**Immune-enriched versus tumor-enriched cellular neighborhoods in human triple-negative breast cancer [1-340 of 1360]**

Cellular neighborhoods were defined from multiplexed imaging of an archival triple-negative breast cancer section according to the mix of cell phenotypes around each cell. Regions classed as immune-enriched or tumor-enriched were laser-microdissected from the same tissue and profiled by label-free data-independent mass spectrometry. The comparison contrasts the immune-rich niche with tumor-cell-dominated areas of one tumor.

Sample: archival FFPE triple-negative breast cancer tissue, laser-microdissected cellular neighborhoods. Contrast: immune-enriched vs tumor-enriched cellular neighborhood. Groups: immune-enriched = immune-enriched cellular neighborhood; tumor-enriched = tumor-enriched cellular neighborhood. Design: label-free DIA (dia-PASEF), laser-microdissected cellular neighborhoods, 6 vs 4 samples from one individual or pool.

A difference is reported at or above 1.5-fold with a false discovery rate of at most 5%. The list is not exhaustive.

Of 3645 proteins compared, 778 were higher and 582 lower in “immune-enriched” than in “tumor-enriched”.

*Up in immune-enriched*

| gene | protein name | factor | consistent replicates |
| --- | --- | --- | --- |
| CYBB | NADPH oxidase 2 | 38× | 6/6 |
| CAMP | Cathelicidin antimicrobial peptide | 37× | 6/6 |
| HLA-DRA | HLA class II histocompatibility antigen, DR alpha chain | 36× | 6/6 |
| MPO | Myeloperoxidase | 32× | 6/6 |
| IL4I1 | L-amino-acid oxidase | 32× | 6/6 |
| F13A1 | Coagulation factor XIII A chain | 26× | 6/6 |
| ANKRD22 | Ankyrin repeat domain-containing protein 22 | 23× | 6/6 |
| HK3 | Hexokinase-3 | 23× | 6/6 |
| MNDA | Myeloid cell nuclear differentiation antigen | 22× | 6/6 |
| ITGAM | Integrin alpha-M | 22× | 6/6 |
| CTSG | Cathepsin G | 21× | 6/6 |
| PTPRC | Receptor-type tyrosine-protein phosphatase C | 19× | 6/6 |
| FBP1 | Fructose-1,6-bisphosphatase 1 | 19× | 6/6 |
| FCER1G | High affinity immunoglobulin epsilon receptor subunit gamma | 18× | 6/6 |
| NCF4 | Neutrophil cytosol factor 4 | 18× | 6/6 |
| TBXAS1 | Thromboxane-A synthase | 17× | 6/6 |
| SLC2A3/SLC2A14 | Solute carrier family 2, facilitated glucose transporter member 3 | 17× | 6/6 |
| AZU1 | Azurocidin | 16× | 6/6 |
| ITGB2 | Integrin beta-2 | 15× | 6/6 |
| GIMAP4 | GTPase IMAP family member 4 | 15× | 6/6 |
| ATP6V0A1 | V-type proton ATPase 116 kDa subunit a 1 | 15× | 6/6 |
| HLA-DPB1 | HLA class II histocompatibility antigen, DP beta 1 chain | 14× | 6/6 |
| ALOX5AP | Arachidonate 5-lipoxygenase-activating protein | 14× | 6/6 |
| GIMAP5 | GTPase IMAP family member 5 | 14× | 6/6 |
| FGB | Fibrinogen beta chain | 14× | 5/6 |
| FERMT3 | Fermitin family homolog 3 | 13× | 6/6 |
| ARHGAP25 | Rho GTPase-activating protein 25 | 13× | 6/6 |
| NCEH1 | Neutral cholesterol ester hydrolase 1 | 13× | 6/6 |
| SIGLEC1 | Sialoadhesin | 13× | 6/6 |
| ANXA3 | Annexin A3 | 13× | 6/6 |
| FGG | Fibrinogen gamma chain | 13× | 5/6 |
| HSD17B11 | Estradiol 17-beta-dehydrogenase 11 | 13× | 6/6 |
| MYO1F | Unconventional myosin-If | 13× | 6/6 |
| LCP2 | Lymphocyte cytosolic protein 2 | 12× | 6/6 |
| DOCK2 | Dedicator of cytokinesis protein 2 | 12× | 6/6 |
| LCP1 | Plastin-2 | 12× | 6/6 |
| CPNE1 | Copine-1 | 12× | 6/6 |
| HBD | Hemoglobin subunit delta | 12× | 6/6 |
| ETFA | Electron transfer flavoprotein subunit alpha, mitochondrial | 12× | 6/6 |
| ARHGAP4 | Rho GTPase-activating protein 4 | 11× | 6/6 |
| CD14 | Monocyte differentiation antigen CD14 | 11× | 6/6 |
| FGA | Fibrinogen alpha chain | 11× | 5/6 |
| BTK | Tyrosine-protein kinase BTK | 11× | 6/6 |
| SGPL1 | Sphingosine-1-phosphate lyase 1 | 11× | 6/6 |
| GPSM3 | G-protein-signaling modulator 3 | 11× | 6/6 |
| PRTN3 | Myeloblastin | 11× | 6/6 |
| IQGAP2 | Ras GTPase-activating-like protein IQGAP2 | 10× | 6/6 |
| LCN2 | Neutrophil gelatinase-associated lipocalin | 10× | 6/6 |
| PTPRE | Receptor-type tyrosine-protein phosphatase epsilon | 10× | 6/6 |
| ACOT9 | Acyl-coenzyme A thioesterase 9, mitochondrial | 10× | 6/6 |
| FTL | Ferritin light chain | 10× | 6/6 |
| ARHGDIB | Rho GDP-dissociation inhibitor 2 | 10× | 6/6 |
| HBG2 | Hemoglobin subunit gamma-2 | 10× | 6/6 |
| FMNL1 | Formin-like protein 1 | 9.9× | 6/6 |
| CORO1A | Coronin-1A | 9.3× | 6/6 |
| ETFB | Electron transfer flavoprotein subunit beta | 9.3× | 6/6 |
| MICAL1 | [F-actin]-monooxygenase MICAL1 | 9.2× | 6/6 |
| RAB31 | Ras-related protein Rab-31 | 9× | 6/6 |
| PLEKHO2 | Pleckstrin homology domain-containing family O member 2 | 8.5× | 6/6 |
| GALM | Galactose mutarotase | 8.5× | 6/6 |
| APOBEC3B | DNA dC->dU-editing enzyme APOBEC-3B | 8.4× | 2/2 |
| S100A9 | Protein S100-A9 | 8.1× | 6/6 |
| FTH1 | Ferritin heavy chain | 8× | 6/6 |
| SPTB | Spectrin beta chain, erythrocytic | 7.7× | 6/6 |
| ARHGAP30 | Rho GTPase-activating protein 30 | 7.7× | 6/6 |
| ELANE | Neutrophil elastase | 7.7× | 6/6 |
| S100A8 | Protein S100-A8 | 7.7× | 6/6 |
| VAMP5 | Vesicle-associated membrane protein 5 | 7.6× | 5/5 |
| HBB | Hemoglobin subunit beta | 7.6× | 6/6 |
| DOK2 | Docking protein 2 | 7.6× | 6/6 |
| LYZ | Lysozyme C | 7.5× | 6/6 |
| ITGAX | Integrin alpha-X | 7.4× | 6/6 |
| CEACAM6 | Cell adhesion molecule CEACAM6 | 7.3× | 4/4 |
| VIM | Vimentin | 7.3× | 6/6 |
| BLVRB | Flavin reductase (NADPH) | 7.3× | 6/6 |
| FCGRT | IgG receptor FcRn large subunit p51 | 7.2× | 6/6 |
| PLBD1 | Phospholipase B-like 1 | 7.2× | 6/6 |
| IGKV4-1 | Immunoglobulin kappa variable 4-1 | 7.1× | 6/6 |
| CPN2 | Carboxypeptidase N subunit 2 | 7.1× | 3/3 |
| LTF | Lactotransferrin | 7.1× | 6/6 |
| SERPINB10 | Serpin B10 | 7× | 5/5 |
| ALDOC | Fructose-bisphosphate aldolase C | 7× | 6/6 |
| INPP5D | Phosphatidylinositol 3,4,5-trisphosphate 5-phosphatase 1 | 7× | 6/6 |
| CA2 | Carbonic anhydrase 2 | 7× | 6/6 |
| GMIP | GEM-interacting protein | 6.9× | 6/6 |
| COTL1 | Coactosin-like protein | 6.9× | 6/6 |
| IGHV3-15 | Immunoglobulin heavy variable 3-15 | 6.8× | 4/4 |
| KCTD12 | BTB/POZ domain-containing protein KCTD12 | 6.8× | 6/6 |
| ENTPD1 | Ectonucleoside triphosphate diphosphohydrolase 1 | 6.7× | 6/6 |
| KCNAB2 | Voltage-gated potassium channel subunit beta-2 | 6.6× | 6/6 |
| ARHGAP18 | Rho GTPase-activating protein 18 | 6.6× | 6/6 |
| ASAH1 | Acid ceramidase | 6.6× | 6/6 |
| RASAL3 | RAS protein activator like-3 | 6.6× | 6/6 |
| CORO7 | Coronin-7 | 6.6× | 6/6 |
| ALDH1A1 | Aldehyde dehydrogenase 1A1 | 6.5× | 6/6 |
| TLR2 | Toll-like receptor 2 | 6.5× | 5/5 |
| ICAM3 | Intercellular adhesion molecule 3 | 6.4× | 6/6 |
| FCGBP | IgGFc-binding protein | 6.4× | 4/4 |
| UAP1L1 | UDP-N-acetylhexosamine pyrophosphorylase-like protein 1 | 6.4× | 6/6 |
| GPX1 | Glutathione peroxidase 1 | 6.4× | 6/6 |
| STX11 | Syntaxin-11 | 6.3× | 6/6 |
| BPGM | Bisphosphoglycerate mutase | 6.3× | 6/6 |
| ABI3 | ABI gene family member 3 | 6.3× | 6/6 |
| RFTN1 | Raftlin | 6.3× | 4/4 |
| MYO1G | Unconventional myosin-Ig | 6.2× | 6/6 |
| SERPINB9 | Serpin B9 | 6.2× | 6/6 |
| GGH | Gamma-glutamyl hydrolase | 6.1× | 6/6 |
| GCA | Grancalcin | 6× | 6/6 |
| SEPTIN1 | Septin-1 | 6× | 5/5 |
| GNAI2 | Guanine nucleotide-binding protein G(i) subunit alpha-2 | 6× | 6/6 |
| NAAA | N-acylethanolamine-hydrolyzing acid amidase | 6× | 6/6 |
| CPB2 | Carboxypeptidase B2 | 5.9× | 5/5 |
| GLIPR2 | Golgi-associated plant pathogenesis-related protein 1 | 5.9× | 6/6 |
| ALDH1L2 | Mitochondrial 10-formyltetrahydrofolate dehydrogenase | 5.9× | 2/2 |
| RHOG | Rho-related GTP-binding protein RhoG | 5.9× | 6/6 |
| SERPINA1 | Alpha-1-antitrypsin | 5.8× | 6/6 |
| CTSB | Cathepsin B | 5.8× | 6/6 |
| PTPN6 | Tyrosine-protein phosphatase non-receptor type 6 | 5.8× | 6/6 |
| CA3 | Carbonic anhydrase 3 | 5.8× | 4/4 |
| ABHD12 | Lysophosphatidylserine lipase ABHD12 | 5.7× | 6/6 |
| SERPINA7 | Thyroxine-binding globulin | 5.6× | 5/5 |
| HP | Haptoglobin | 5.6× | 5/6 |
| ELMO1 | Engulfment and cell motility protein 1 | 5.6× | 6/6 |
| WDFY1 | WD repeat and FYVE domain-containing protein 1 | 5.6× | 6/6 |
| IGHV5-51 | Immunoglobulin heavy variable 5-51 | 5.5× | 4/4 |
| ORM2 | Alpha-1-acid glycoprotein 2 | 5.5× | 6/6 |
| ARRB2 | Beta-arrestin-2 | 5.5× | 6/6 |
| THEMIS2 | Protein THEMIS2 | 5.5× | 6/6 |
| CPVL | Probable serine carboxypeptidase CPVL | 5.4× | 5/5 |
| SQOR | Sulfide:quinone oxidoreductase, mitochondrial | 5.4× | 6/6 |
| RAP2B | Ras-related protein Rap-2b | 5.3× | 6/6 |
| PRF1 | Perforin-1 | 5.3× | 4/4 |
| GRB2 | Growth factor receptor-bound protein 2 | 5.3× | 6/6 |
| IGLV1-51 | Immunoglobulin lambda variable 1-51 | 5.3× | 4/4 |
| SERPINB1 | Leukocyte elastase inhibitor | 5.2× | 6/6 |
| A2M | Alpha-2-macroglobulin | 5.2× | 5/6 |
| CTSD | Cathepsin D | 5.2× | 6/6 |
| SFXN3 | Sideroflexin-3 | 5.2× | 6/6 |
| APOA2 | Apolipoprotein A-II | 5.2× | 6/6 |
| IGHM | Immunoglobulin heavy constant mu | 5.1× | 5/6 |
| TMEM109 | Voltage-gated monoatomic cation channel TMEM109 | 5.1× | 6/6 |
| IGLC7 | Immunoglobulin lambda constant 7 | 5.1× | 5/6 |
| TTR | Transthyretin | 5× | 5/6 |
| ADGRE5 | Adhesion G protein-coupled receptor E5 | 5× | 6/6 |
| PLG | Plasminogen | 5× | 5/6 |
| SERPINA10 | Protein Z-dependent protease inhibitor | 5× | 4/4 |
| FBXO7 | F-box only protein 7 | 5× | 4/4 |

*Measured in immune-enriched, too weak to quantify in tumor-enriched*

| gene | name | replicates detected |
| --- | --- | --- |
| CD163 | Scavenger receptor cysteine-rich type 1 protein M130 | 6/6 |
| LSP1 | Lymphocyte-specific protein 1 | 6/6 |
| RENBP | N-acylglucosamine 2-epimerase | 6/6 |
| AKR1B10 | Aldo-keto reductase family 1 member B10 | 5/6 |
| GBP5 | Guanylate-binding protein 5 | 6/6 |
| FCGR2A/FCGR2C | Low affinity immunoglobulin gamma Fc region receptor II-a | 6/6 |
| GIMAP1 | GTPase IMAP family member 1 | 6/6 |
| SYK | Tyrosine-protein kinase SYK | 6/6 |
| HCK | Tyrosine-protein kinase HCK | 6/6 |
| ACE | Angiotensin-converting enzyme | 6/6 |
| VAV1 | Proto-oncogene vav | 6/6 |
| WDFY4 | WD repeat- and FYVE domain-containing protein 4 | 5/6 |
| MMP12 | Macrophage metalloelastase | 5/6 |
| GNG10 | Guanine nucleotide-binding protein G(I)/G(S)/G(O) subunit gamma-10 | 5/6 |
| FABP3 | Fatty acid-binding protein, heart | 6/6 |
| ALOX15B | Polyunsaturated fatty acid lipoxygenase ALOX15B | 6/6 |
| OLFM4 | Olfactomedin-4 | 5/6 |
| NCF1B/NCF1 | Putative neutrophil cytosol factor 1B | 6/6 |
| MMP8 | Neutrophil collagenase | 5/6 |
| AMPD3 | AMP deaminase 3 | 6/6 |
| ALOX5 | Polyunsaturated fatty acid 5-lipoxygenase | 6/6 |
| NIBAN1 | Protein Niban 1 | 6/6 |
| CYBC1 | Cytochrome b-245 chaperone 1 | 5/6 |
| DEFA1/DEFA3 | Neutrophil defensin 1 | 5/6 |
| CYP2S1 | Cytochrome P450 2S1 | 6/6 |
| FCGR1A | High affinity immunoglobulin gamma Fc receptor I | 5/6 |
| ARHGAP9 | Rho GTPase-activating protein 9 | 6/6 |
| NCF2 | Neutrophil cytosol factor 2 | 6/6 |
| WAS | Actin nucleation-promoting factor WAS | 5/6 |
| MRC1 | Macrophage mannose receptor 1 | 6/6 |
| CRYL1 | Lambda-crystallin homolog | 5/6 |
| HLA-DRB1 | HLA class II histocompatibility antigen, DRB1 beta chain | 5/6 |
| EVI2B | Protein EVI2B | 5/6 |
| BST1 | ADP-ribosyl cyclase/cyclic ADP-ribose hydrolase 2 | 5/6 |
| ANKRD44 | Serine/threonine-protein phosphatase 6 regulatory ankyrin repeat subunit B | 6/6 |
| APOBR | Apolipoprotein B receptor | 6/6 |
| APBB1IP | Amyloid beta A4 precursor protein-binding family B member 1-interacting protein | 6/6 |
| FGR | Tyrosine-protein kinase Fgr | 6/6 |
| PADI4 | Protein-arginine deiminase type-4 | 5/6 |
| CRLF3 | Cytokine receptor-like factor 3 | 5/6 |
| DENND3 | DENN domain-containing protein 3 | 5/6 |
| LRRC25 | Leucine-rich repeat-containing protein 25 | 6/6 |
| FGD2 | FYVE, RhoGEF and PH domain-containing protein 2 | 6/6 |
| CTSH | Pro-cathepsin H | 5/6 |
| GNG2 | Guanine nucleotide-binding protein G(I)/G(S)/G(O) subunit gamma-2 | 6/6 |
| PRKCB | Protein kinase C beta type | 6/6 |
| CD72 | B-cell differentiation antigen CD72 | 5/6 |

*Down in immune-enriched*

| gene | protein | factor | consistent replicates |
| --- | --- | --- | --- |
| COL1A1 | Collagen alpha-1(I) chain | 19× | 5/6 |
| COL1A2 | Collagen alpha-2(I) chain | 14× | 5/6 |
| CYP1B1 | Cytochrome P450 1B1 | 11× | 6/6 |
| NQO1 | NAD(P)H dehydrogenase [quinone] 1 | 9.4× | 5/5 |
| PHGDH | D-3-phosphoglycerate dehydrogenase | 7.5× | 6/6 |
| TNC | Tenascin | 7× | 6/6 |
| KRT7 | Keratin, type II cytoskeletal 7 | 6.5× | 6/6 |
| PDCD4 | Programmed cell death protein 4 | 6.2× | 6/6 |
| SNCG | Gamma-synuclein | 5.9× | 6/6 |
| CRABP1 | Cellular retinoic acid-binding protein 1 | 5.7× | 4/4 |
| MX1 | Interferon-induced GTP-binding protein Mx1 | 5.5× | 6/6 |
| ITGA3 | Integrin alpha-3 | 5.5× | 2/2 |
| KRT18 | Keratin, type I cytoskeletal 18 | 5.4× | 6/6 |
| IGSF8 | Immunoglobulin superfamily member 8 | 5.2× | 6/6 |
| COL6A3 | Collagen alpha-3(VI) chain | 5× | 5/6 |
| KRT8 | Keratin, type II cytoskeletal 8 | 4.9× | 6/6 |
| MARCKSL1 | MARCKS-related protein | 4.7× | 5/5 |
| TK1 | Thymidine kinase, cytosolic | 4.6× | 5/5 |
| COL6A2 | Collagen alpha-2(VI) chain | 4.6× | 5/6 |
| MCAM | Cell surface glycoprotein MUC18 | 4.4× | 3/3 |
| PYCR1 | Pyrroline-5-carboxylate reductase 1, mitochondrial | 4.3× | 6/6 |
| PFN2 | Profilin-2 | 4.3× | 6/6 |
| COL6A1 | Collagen alpha-1(VI) chain | 4.2× | 5/6 |
| CRABP2 | Cellular retinoic acid-binding protein 2 | 3.9× | 6/6 |
| PC | Pyruvate carboxylase, mitochondrial | 3.9× | 6/6 |
| SLC7A5 | Large neutral amino acids transporter small subunit 1 | 3.9× | 6/6 |
| RRM2 | Ribonucleoside-diphosphate reductase subunit M2 | 3.8× | 2/2 |
| TRIM29 | Tripartite motif-containing protein 29 | 3.8× | 4/4 |
| FKBP11 | Peptidyl-prolyl cis-trans isomerase FKBP11 | 3.8× | 6/6 |
| CTNNA1 | Catenin alpha-1 | 3.6× | 6/6 |
| SARM1 | NAD(+) hydrolase SARM1 | 3.6× | 4/4 |
| HAT1 | Histone acetyltransferase type B catalytic subunit | 3.6× | 3/3 |
| RBP1 | Retinol-binding protein 1 | 3.5× | 6/6 |
| YTHDF2 | YTH domain-containing family protein 2 | 3.4× | 4/4 |
| TNKS1BP1 | 182 kDa tankyrase-1-binding protein | 3.4× | 5/5 |
| NNMT | Nicotinamide N-methyltransferase | 3.3× | 6/6 |
| CPM | Carboxypeptidase M | 3.3× | 6/6 |
| LSR | Lipolysis-stimulated lipoprotein receptor | 3.3× | 2/2 |
| MCM7 | DNA replication licensing factor MCM7 | 3.3× | 6/6 |
| EMD | Emerin | 3.3× | 6/6 |
| CNTN5 | Contactin-5 | 3.2× | 2/2 |
| MCM3 | DNA replication licensing factor MCM3 | 3.2× | 6/6 |
| LAMC1 | Laminin subunit gamma-1 | 3.2× | 5/6 |
| LLGL2 | LLGL scribble cell polarity complex component 2 | 3.1× | 3/3 |
| PGRMC1 | Membrane-associated progesterone receptor component 1 | 3.1× | 6/6 |
| CKAP4 | Cytoskeleton-associated protein 4 | 3× | 6/6 |
| MCM5 | DNA replication licensing factor MCM5 | 3× | 5/5 |
| PBXIP1 | Pre-B-cell leukemia transcription factor-interacting protein 1 | 3× | 5/5 |
| GPT | Alanine aminotransferase 1 | 3× | 2/2 |
| STXBP1 | Syntaxin-binding protein 1 | 3× | 2/2 |
| FASN | Fatty acid synthase | 3× | 6/6 |
| BAIAP2L1 | BAR/IMD domain-containing adapter protein 2-like 1 | 3× | 2/2 |
| MYO1B | Unconventional myosin-Ib | 3× | 6/6 |
| SLC3A2 | Amino acid transporter heavy chain SLC3A2 | 3× | 6/6 |
| PON2 | Serum paraoxonase/arylesterase 2 | 3× | 6/6 |
| LRPPRC | Leucine-rich PPR motif-containing protein, mitochondrial | 2.9× | 6/6 |
| PSMG1 | Proteasome assembly chaperone 1 | 2.9× | 6/6 |
| SERPINH1 | Serpin H1 | 2.9× | 6/6 |
| IRF6 | Interferon regulatory factor 6 | 2.9× | 4/4 |
| CDKN2A | Cyclin-dependent kinase inhibitor 2A | 2.9× | 3/3 |
| DHRS13 | Dehydrogenase/reductase SDR family member 13 | 2.9× | 2/2 |
| SPINT2 | Kunitz-type protease inhibitor 2 | 2.9× | 3/3 |
| HSPA2 | Heat shock-related 70 kDa protein 2 | 2.9× | 6/6 |
| NCOA5 | Nuclear receptor coactivator 5 | 2.9× | 5/5 |
| NFIB | Nuclear factor 1 B-type | 2.9× | 5/5 |
| PALMD | Palmdelphin | 2.8× | 3/3 |
| DHRS1 | Dehydrogenase/reductase SDR family member 1 | 2.8× | 5/5 |
| EIF4A2 | Eukaryotic initiation factor 4A-II | 2.8× | 6/6 |
| KRT19 | Keratin, type I cytoskeletal 19 | 2.8× | 6/6 |
| CNN3 | Calponin-3 | 2.8× | 6/6 |
| NT5DC2 | 5'-nucleotidase domain-containing protein 2 | 2.7× | 4/4 |
| LMNA | Prelamin-A/C | 2.7× | 6/6 |
| HELZ2 | 3'-5' exoribonuclease HELZ2 | 2.7× | 5/5 |
| MCM4 | DNA replication licensing factor MCM4 | 2.7× | 4/4 |
| CCDC86 | Coiled-coil domain-containing protein 86 | 2.7× | 2/2 |
| MCCC1 | Methylcrotonoyl-CoA carboxylase subunit alpha, mitochondrial | 2.7× | 4/4 |
| SEPTIN10 | Septin-10 | 2.7× | 6/6 |
| CTBP2 | C-terminal-binding protein 2 | 2.7× | 6/6 |
| MYH10 | Myosin-10 | 2.7× | 4/4 |
| MCM2 | DNA replication licensing factor MCM2 | 2.7× | 4/4 |
| CTNNB1 | Catenin beta-1 | 2.6× | 4/4 |
| RRP1 | Ribosomal RNA processing protein 1 homolog A | 2.6× | 3/3 |
| GTF2I | General transcription factor II-I | 2.6× | 5/5 |
| YES1 | Tyrosine-protein kinase Yes | 2.6× | 3/3 |
| MCCC2 | Methylcrotonoyl-CoA carboxylase beta chain, mitochondrial | 2.6× | 5/5 |
| DIP2A | Disco-interacting protein 2 homolog A | 2.6× | 2/2 |
| AFG3L2 | Mitochondrial inner membrane m-AAA protease component AFG3L2 | 2.6× | 6/6 |
| STOML2 | Stomatin-like protein 2, mitochondrial | 2.5× | 6/6 |
| OXCT1 | Succinyl-CoA:3-ketoacid coenzyme A transferase 1, mitochondrial | 2.5× | 3/3 |
| EPCAM | Epithelial cell adhesion molecule | 2.5× | 3/3 |
| ADNP | Activity-dependent neuroprotector homeobox protein | 2.5× | 2/2 |
| STMN1 | Stathmin | 2.5× | 6/6 |
| PSMG2 | Proteasome assembly chaperone 2 | 2.5× | 4/4 |
| PDIA5 | Protein disulfide-isomerase A5 | 2.5× | 6/6 |
| ATP1B1 | Sodium/potassium-transporting ATPase subunit beta-1 | 2.5× | 6/6 |
| MRPL16 | Large ribosomal subunit protein uL16m | 2.5× | 2/2 |
| NOL3 | Nucleolar protein 3 | 2.5× | 4/4 |
| GMPS | GMP synthase [glutamine-hydrolyzing] | 2.5× | 6/6 |
| HIBCH | 3-hydroxyisobutyryl-CoA hydrolase, mitochondrial | 2.5× | 6/6 |
| DBT | Lipoamide acyltransferase component of branched-chain alpha-keto acid dehydrogenase complex, mitochondrial | 2.5× | 4/4 |
| UBTF | Nucleolar transcription factor 1 | 2.5× | 5/5 |
| MFAP1 | Microfibrillar-associated protein 1 | 2.5× | 3/3 |
| NME3 | Nucleoside diphosphate kinase 3 | 2.5× | 6/6 |
| MOCOS | Molybdenum cofactor sulfurase | 2.4× | 6/6 |
| HINT2 | Adenosine 5'-monophosphoramidase HINT2 | 2.4× | 5/5 |
| PFDN5 | Prefoldin subunit 5 | 2.4× | 5/5 |
| DFFA | DNA fragmentation factor subunit alpha | 2.4× | 5/5 |
| GATAD2B | Transcriptional repressor p66-beta | 2.4× | 2/2 |
| NHERF1 | Na(+)/H(+) exchange regulatory cofactor NHE-RF1 | 2.4× | 6/6 |
| ABCB8 | Mitochondrial potassium channel ATP-binding subunit | 2.4× | 5/5 |
| ISG15 | Ubiquitin-like protein ISG15 | 2.4× | 6/6 |
| LAMA5 | Laminin subunit alpha-5 | 2.4× | 5/5 |
| MSH6 | DNA mismatch repair protein Msh6 | 2.4× | 5/5 |
| MRPL21 | Large ribosomal subunit protein bL21m | 2.4× | 4/4 |
| CDK1 | Cyclin-dependent kinase 1 | 2.4× | 6/6 |
| PKP3 | Plakophilin-3 | 2.4× | 6/6 |
| NOLC1 | Nucleolar and coiled-body phosphoprotein 1 | 2.3× | 4/4 |
| ECHDC3 | Enoyl-CoA hydratase domain-containing protein 3, mitochondrial | 2.3× | 4/4 |
| MOV10 | Helicase MOV-10 | 2.3× | 4/4 |
| ECI1 | Enoyl-CoA delta isomerase 1, mitochondrial | 2.3× | 6/6 |
| PTGS1 | Prostaglandin G/H synthase 1 | 2.3× | 6/6 |
| PNPT1 | Polyribonucleotide nucleotidyltransferase 1, mitochondrial | 2.3× | 6/6 |
| EPB41L1 | Band 4.1-like protein 1 | 2.3× | 6/6 |
| BYSL | Bystin | 2.3× | 3/3 |
| NUDT19 | Acyl-coenzyme A diphosphatase NUDT19 | 2.3× | 5/5 |
| PALS2 | Protein PALS2 | 2.3× | 3/3 |
| NOC2L | Nucleolar complex protein 2 homolog | 2.3× | 5/5 |
| SMYD3 | Histone-lysine N-methyltransferase SMYD3 | 2.3× | 3/3 |
| MCM6 | DNA replication licensing factor MCM6 | 2.3× | 3/3 |
| TRIM47 | E3 ubiquitin-protein ligase TRIM47 | 2.3× | 6/6 |
| TIMM8B | Mitochondrial import inner membrane translocase subunit Tim8 B | 2.3× | 4/4 |
| OAT | Ornithine aminotransferase, mitochondrial | 2.3× | 6/6 |
| SRP9 | Signal recognition particle 9 kDa protein | 2.3× | 2/2 |
| TOMM70 | Mitochondrial import receptor subunit TOM70 | 2.3× | 6/6 |
| ALDH6A1 | Methylmalonate-semialdehyde/malonate-semialdehyde dehydrogenase [acylating], mitochondrial | 2.3× | 5/5 |
| EIF5B | Eukaryotic translation initiation factor 5B | 2.3× | 5/5 |
| SPTBN1 | Spectrin beta chain, non-erythrocytic 1 | 2.2× | 6/6 |
| EIF4G1 | Eukaryotic translation initiation factor 4 gamma 1 | 2.2× | 6/6 |
| SPTBN2 | Spectrin beta chain, non-erythrocytic 2 | 2.2× | 4/4 |
| DDX21 | Nucleolar RNA helicase 2 | 2.2× | 5/5 |
| GNA11 | Guanine nucleotide-binding protein subunit alpha-11 | 2.2× | 6/6 |
| PDLIM1 | PDZ and LIM domain protein 1 | 2.2× | 5/5 |
| FLAD1 | FAD synthase | 2.2× | 6/6 |
| DSG2 | Desmoglein-2 | 2.2× | 3/3 |
| CD2BP2 | CD2 antigen cytoplasmic tail-binding protein 2 | 2.2× | 2/2 |
| MDH2 | Malate dehydrogenase, mitochondrial | 2.2× | 6/6 |

Proteins higher in the immune-enriched niche include myeloid and neutrophil components (CYBB, MPO, CAMP, CTSG, AZU1, ITGAM, ITGB2), antigen presentation molecules (HLA-DRA, HLA-DPB1) and the pan-leukocyte phosphatase PTPRC, while keratins 7, 8 and 18 and proliferation-linked proteins such as TK1, RRM2 and STMN1 are lower. Fibrinogen and serotransferrin are also higher, so part of the difference may reflect blood within the immune-rich regions. All samples of both neighborhoods are repeats from a single patient's tumor.